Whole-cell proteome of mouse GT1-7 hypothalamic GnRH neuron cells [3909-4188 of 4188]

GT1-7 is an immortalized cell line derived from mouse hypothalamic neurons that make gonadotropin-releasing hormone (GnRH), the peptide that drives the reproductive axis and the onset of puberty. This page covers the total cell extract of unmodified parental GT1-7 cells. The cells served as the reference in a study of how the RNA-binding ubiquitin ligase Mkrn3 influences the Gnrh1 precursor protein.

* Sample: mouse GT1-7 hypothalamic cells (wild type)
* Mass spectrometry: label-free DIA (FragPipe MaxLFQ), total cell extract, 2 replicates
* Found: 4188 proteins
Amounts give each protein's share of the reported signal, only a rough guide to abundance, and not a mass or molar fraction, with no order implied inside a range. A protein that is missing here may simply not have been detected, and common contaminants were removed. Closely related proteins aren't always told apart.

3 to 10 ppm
* Abca9 – ATP-binding cassette sub-family A member 9
* Acad11 – Acyl-CoA dehydrogenase family member 11
* Actr10 – Actin-related protein 10
* Adam17 – Disintegrin and metalloproteinase domain-containing protein 17
* Agrn – Agrin
* Ahdc1 – Transcription factor Gibbin
* Akap9 – A-kinase anchor protein 9
* Akt1 – RAC-alpha serine/threonine-protein kinase
* Ampd3 – AMP deaminase 3
* Angel2 – Protein angel homolog 2
* Arhgap10 – Rho GTPase-activating protein 10
* Arhgef10 – Rho guanine nucleotide exchange factor 10
* Arid2 – AT-rich interactive domain-containing protein 2
* Arl15 – ADP-ribosylation factor-like protein 15
* Ate1 – Arginyl-tRNA--protein transferase 1
* Atp13a3 – Polyamine-transporting ATPase 13A3
* Bloc1s4 – Biogenesis of lysosome-related organelles complex 1 subunit 4
* C2cd2l – Phospholipid transfer protein C2CD2L
* Cab39 – Calcium-binding protein 39
* Cab39l – Calcium-binding protein 39-like
* Casp7 – Caspase-7
* Cdc42bpa – Serine/threonine-protein kinase MRCK alpha
* Cdk17 – Cyclin-dependent kinase 17
* Cdkn2a – Tumor suppressor ARF
* Cemip – Cell migration-inducing and hyaluronan-binding protein
* Cenpc – Centromere protein C
* Ciao1 – Probable cytosolic iron-sulfur protein assembly protein CIAO1
* Cks2 – Cyclin-dependent kinases regulatory subunit 2
* Clp1 – Polyribonucleotide 5'-hydroxyl-kinase Clp1
* Cobll1 – Cordon-bleu protein-like 1
* Commd5 – COMM domain-containing protein 5
* Coro2a – Coronin-2A
* Cul7 – Cullin-7
* Dcaf1 – DDB1- and CUL4-associated factor 1
* Dcaf8 – DDB1- and CUL4-associated factor 8
* Dck – Deoxycytidine kinase
* Ddhd2 – Triacylglycerol hydrolase DDHD2
* Dennd2b – DENN domain-containing protein 2B
* Dennd4c – DENN domain-containing protein 4C
* Dhx40 – Probable ATP-dependent RNA helicase DHX40
* Dhx8 – ATP-dependent RNA helicase DHX8
* Dip2b – Disco-interacting protein 2 homolog B
* Dnajb2 – DnaJ homolog subfamily B member 2
* Dock6 – Dedicator of cytokinesis protein 6
* Dohh – Deoxyhypusine hydroxylase
* Dtnb – Dystrobrevin beta
* Dtx3l – E3 ubiquitin-protein ligase DTX3L
* Dus3l – tRNA-dihydrouridine(47) synthase [NAD(P)(+)]-like
* Ecd – Protein ecdysoneless homolog
* Efl1 – Elongation factor-like GTPase 1
* Efr3a – Protein EFR3 homolog A
* Ehd2 – EH domain-containing protein 2
* Eif1b – Eukaryotic translation initiation factor 1b
* Eif4e2 – Eukaryotic translation initiation factor 4E type 2
* Endog – Endonuclease G, mitochondrial
* Ercc2 – General transcription and DNA repair factor IIH helicase subunit XPD
* Ero1b – ERO1-like protein beta
* Exoc3 – Exocyst complex component 3
* Fastkd2 – FAST kinase domain-containing protein 2, mitochondrial
* Fastkd5 – FAST kinase domain-containing protein 5, mitochondrial
* Fbxo28 – F-box only protein 28
* Fbxo30 – F-box only protein 30
* Fbxo6 – F-box only protein 6
* Fhip1b – FHF complex subunit HOOK-interacting protein 1B
* Fnbp1l – Formin-binding protein 1-like
* Fntb – Protein farnesyltransferase subunit beta
* Foxred1 – FAD-dependent oxidoreductase domain-containing protein 1
* Foxred2 – FAD-dependent oxidoreductase domain-containing protein 2
* Fpgs – Folylpolyglutamate synthase, mitochondrial
* Fv1 – Friend virus susceptibility protein 1
* Galk2 – N-acetylgalactosamine kinase
* Galnt17 – Polypeptide N-acetylgalactosaminyltransferase 17
* Galnt7 – N-acetylgalactosaminyltransferase 7
* Gcat – 2-amino-3-ketobutyrate coenzyme A ligase, mitochondrial
* Gcc2 – GRIP and coiled-coil domain-containing protein 2
* Gcfc2 – Intron Large complex component GCFC2
* Gnb4 – Guanine nucleotide-binding protein subunit beta-4
* Gnl2 – Nucleolar GTP-binding protein 2
* Gnpat – Dihydroxyacetone phosphate acyltransferase
* Golm2 – Protein GOLM2
* Golph3 – Golgi phosphoprotein 3
* Gpsm1 – G-protein-signaling modulator 1
* Grk2 – Beta-adrenergic receptor kinase 1
* Gstm5 – Glutathione S-transferase Mu 5
* Gtf2h2 – General transcription factor IIH subunit 2
* Gtpbp10 – GTP-binding protein 10
* Gtpbp8 – GTP-binding protein 8
* Guf1 – Translation factor Guf1, mitochondrial
* Hbs1l – HBS1-like protein
* Heatr5a – HEAT repeat-containing protein 5A
* Heg1 – Protein HEG homolog 1
* Hgfac – Hepatocyte growth factor activator serine protease
* Hspbap1 – HSPB1-associated protein 1
* Hspbp1 – Hsp70-binding protein 1
* Idua – Alpha-L-iduronidase
* Ikbkb – Inhibitor of nuclear factor kappa-B kinase subunit beta
* Impa2 – Inositol monophosphatase 2
* Inpp5f – Phosphatidylinositide phosphatase SAC2
* Ints10 – Integrator complex subunit 10
* Ints8 – Integrator complex subunit 8
* Isg20l2 – Interferon-stimulated 20 kDa exonuclease-like 2
* Kct2 – Keratinocyte-associated transmembrane protein 2
* Kif14 – Kinesin-like protein KIF14
* Kif15 – Kinesin-like protein KIF15
* Kif3a – Kinesin-like protein KIF3A
* Kif3b – Kinesin-like protein KIF3B
* Larp4b – La-related protein 4B
* Limd2 – LIM domain-containing protein 2
* Man1b1 – Endoplasmic reticulum mannosyl-oligosaccharide 1,2-alpha-mannosidase
* Mapk8 – Mitogen-activated protein kinase 8
* Mau2 – MAU2 chromatid cohesion factor homolog
* Med16 – Mediator of RNA polymerase II transcription subunit 16
* Men1 – Menin
* Mettl1 – tRNA (guanine-N(7)-)-methyltransferase
* Mgrn1 – E3 ubiquitin-protein ligase MGRN1
* Mgst3 – Glutathione S-transferase 3, mitochondrial
* Mis12 – Protein MIS12 homolog
* Mms19 – MMS19 nucleotide excision repair protein homolog
* Mnat1 – CDK-activating kinase assembly factor MAT1
* Morc2a – ATPase MORC2A
* Msmo1 – Methylsterol monooxygenase 1
* Mtor – Serine/threonine-protein kinase mTOR
* Ncald – Neurocalcin-delta
* Nek7 – Serine/threonine-protein kinase Nek7
* Nfrkb – Nuclear factor related to kappa-B-binding protein
* Nmnat1 – Nicotinamide/nicotinic acid mononucleotide adenylyltransferase 1
* Nsmce3 – Non-structural maintenance of chromosomes element 3 homolog
* Orc4 – Origin recognition complex subunit 4
* Orc6 – Origin recognition complex subunit 6
* Otud4 – OTU domain-containing protein 4
* Phf1 – PHD finger protein 1
* Phpt1 – 14 kDa phosphohistidine phosphatase
* Pigu – GPI-anchor transamidase component PIGU
* Pik3r4 – Phosphoinositide 3-kinase regulatory subunit 4
* Pikfyve – 1-phosphatidylinositol 3-phosphate 5-kinase
* Pkd1 – Polycystin-1
* Plekha7 – Pleckstrin homology domain-containing family A member 7
* Plekhh3 – Pleckstrin homology domain-containing family H member 3
* Pnpla8 – Calcium-independent phospholipase A2-gamma
* Polr3c – DNA-directed RNA polymerase III subunit RPC3
* Polr3f – DNA-directed RNA polymerase III subunit RPC6
* Ppp2r5e – Serine/threonine-protein phosphatase 2A 56 kDa regulatory subunit epsilon isoform
* Prkaa2 – 5'-AMP-activated protein kinase catalytic subunit alpha-2
* Psmg2 – Proteasome assembly chaperone 2
* Ptpn9 – Tyrosine-protein phosphatase non-receptor type 9
* Ptrhd1 – Putative peptidyl-tRNA hydrolase PTRHD1
* Q9CYI0 – Protein Njmu-R1
* Qrich1 – Transcriptional regulator QRICH1
* Rab43 – Ras-related protein Rab-43
* Rbl1 – Retinoblastoma-like protein 1
* Rbm12b1 – RNA-binding protein 12B-A
* Rbsn – Rabenosyn-5
* Rdh13 – Retinol dehydrogenase 13
* Rell1 – RELT-like protein 1
* Rilpl1 – RILP-like protein 1
* Rint1 – RAD50-interacting protein 1
* Rps6ka4 – Ribosomal protein S6 kinase alpha-4
* Rtf2 – Replication termination factor 2
* Rtn4ip1 – NAD(P)H oxidoreductase RTN4IP1, mitochondrial
* Saal1 – Protein SAAL1
* Samd4b – Protein Smaug homolog 2
* Setdb1 – Histone-lysine N-methyltransferase SETDB1
* Slc35b1 – Solute carrier family 35 member B1
* Slc35f6 – Solute carrier family 35 member F6
* Slitrk2 – SLIT and NTRK-like protein 2
* Smap1 – Stromal membrane-associated protein 1
* Smarcd1 – SWI/SNF-related matrix-associated actin-dependent regulator of chromatin subfamily D member 1
* Smim11 – Small integral membrane protein 11
* Snap47 – Synaptosomal-associated protein 47
* Snx16 – Sorting nexin-16
* Snx30 – Sorting nexin-30
* Spart – Spartin
* Sphk2 – Sphingosine kinase 2
* Srgap2 – SLIT-ROBO Rho GTPase-activating protein 2
* Syn1 – Synapsin-1
* Synm – Synemin
* Taf1 – Transcription initiation factor TFIID subunit 1
* Tbc1d24 – TBC1 domain family member 24
* Tcf25 – Ribosome quality control complex subunit TCF25
* Tecpr1 – Tectonin beta-propeller repeat-containing protein 1
* Tfcp2 – Alpha-globin transcription factor CP2
* Traf2 – TNF receptor-associated factor 2
* Trim26 – Tripartite motif-containing protein 26
* Trmt11 – tRNA (guanine(10)-N(2))-methyltransferase TRMT11
* Tsc1 – Hamartin
* Tst – Thiosulfate sulfurtransferase
* Ttc1 – Tetratricopeptide repeat protein 1
* Ttc7b – Tetratricopeptide repeat protein 7B
* Tysnd1 – Peroxisomal leader peptide-processing protease
* Uckl1 – Uridine-cytidine kinase-like 1
* Uevld – Ubiquitin-conjugating enzyme E2 variant 3
* Upf2 – Regulator of nonsense transcripts 2
* Urb1 – Nucleolar pre-ribosomal-associated protein 1
* Usp15 – Ubiquitin carboxyl-terminal hydrolase 15
* Usp46 – Ubiquitin carboxyl-terminal hydrolase 46
* Usp54 – Ubiquitin carboxyl-terminal hydrolase 54
* Vamp2 – Vesicle-associated membrane protein 2
* Vmp1 – Vacuole membrane protein 1
* Vps13c – Intermembrane lipid transfer protein VPS13C
* Vps26c – Vacuolar protein sorting-associated protein 26C
* Vps39 – Vam6/Vps39-like protein
* Wdr11 – WD repeat-containing protein 11
* Wdr4 – tRNA (guanine-N(7)-)-methyltransferase non-catalytic subunit WDR4
* Wdr48 – WD repeat-containing protein 48
* Ypel5 – Protein yippee-like 5
* Yy1 – Transcriptional repressor protein YY1
* Zc3h15 – Zinc finger CCCH domain-containing protein 15
* Zyg11b – Protein zyg-11 homolog B

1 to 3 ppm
* Aff4 – AF4/FMR2 family member 4
* Ascc2 – Activating signal cointegrator 1 complex subunit 2
* Atf2 – Cyclic AMP-dependent transcription factor ATF-2
* Atg9a – Autophagy-related protein 9A
* Bag5 – BAG family molecular chaperone regulator 5
* Bdh1 – D-beta-hydroxybutyrate dehydrogenase, mitochondrial
* Bicd2 – Protein bicaudal D homolog 2
* Cdc27 – Cell division cycle protein 27 homolog
* Cnnm2 – Metal transporter CNNM2
* Csnk1g3 – Casein kinase I isoform gamma-3
* Dcun1d5 – DCN1-like protein 5
* Ddx20 – Probable ATP-dependent RNA helicase DDX20
* Dym – Dymeclin
* Eif2d – Eukaryotic translation initiation factor 2D
* Epha2 – Ephrin type-A receptor 2
* Esrra – Steroid hormone receptor ERR1
* Fam107b – Protein FAM107B
* Fanca – Fanconi anemia group A protein homolog
* Fbxo38 – F-box only protein 38
* Flad1 – FAD synthase
* Focad – Focadhesin
* Gemin5 – Gem-associated protein 5
* Ggt7 – Glutathione hydrolase 7
* Gle1 – mRNA export factor GLE1
* Haus4 – HAUS augmin-like complex subunit 4
* Heatr6 – HEAT repeat-containing protein 6
* Iqcb1 – IQ calmodulin-binding motif-containing protein 1
* Kdm5a – Lysine-specific demethylase 5A
* Kntc1 – Kinetochore-associated protein 1
* Lrch2 – Leucine-rich repeat and calponin homology domain-containing protein 2
* Lrch4 – Leucine-rich repeat and calponin homology domain-containing protein 4
* Lrrc41 – Leucine-rich repeat-containing protein 41
* Map3k7 – Mitogen-activated protein kinase kinase kinase 7
* Mis18a – Protein Mis18-alpha
* Naa20 – N-alpha-acetyltransferase 20
* Ncoa4 – Nuclear receptor coactivator 4
* Nedd1 – Protein NEDD1
* Nsun5 – 28S rRNA (cytosine-C(5))-methyltransferase
* Nuf2 – Kinetochore protein Nuf2
* Pdrg1 – p53 and DNA damage-regulated protein 1
* Pip5k1a – Phosphatidylinositol 4-phosphate 5-kinase type-1 alpha
* Prkd2 – Serine/threonine-protein kinase D2
* Prpf40b – Pre-mRNA-processing factor 40 homolog B
* Ptdss2 – Phosphatidylserine synthase 2
* Ptgr2 – Prostaglandin reductase 2
* Ralgapb – Ral GTPase-activating protein subunit beta
* Rictor – Rapamycin-insensitive companion of mTOR
* Rnf149 – E3 ubiquitin-protein ligase RNF149
* Sec24a – Protein transport protein Sec24A
* Sipa1l2 – Signal-induced proliferation-associated 1-like protein 2
* Slc25a14 – Brain mitochondrial carrier protein 1
* Snx13 – Sorting nexin-13
* Snx14 – Sorting nexin-14
* Snx24 – Sorting nexin-24
* Tdp1 – Tyrosyl-DNA phosphodiesterase 1
* Them4 – Acyl-coenzyme A thioesterase THEM4
* Tmbim6 – Bax inhibitor 1
* Tmem168 – Transmembrane protein 168
* Tmem260 – Protein O-mannosyl-transferase TMEM260
* Tpgs1 – Tubulin polyglutamylase complex subunit 1
* Ttpal – Alpha-tocopherol transfer protein-like
* Ube2a – Ubiquitin-conjugating enzyme E2 A
* Unc5b – Netrin receptor UNC5B
* Utp25 – U3 small nucleolar RNA-associated protein 25 homolog
* Vps33b – Vacuolar protein sorting-associated protein 33B
* Zfand2b – AN1-type zinc finger protein 2B
* Zfp2 – Zinc finger protein ZFP2

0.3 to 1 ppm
* Ankrd27 – Ankyrin repeat domain-containing protein 27
* Brat1 – Integrator complex assembly factor BRAT1
* Clcn6 – H(+)/Cl(-) exchange transporter 6
* Gucy1b1 – Guanylate cyclase soluble subunit beta-1
* Vipas39 – Spermatogenesis-defective protein 39 homolog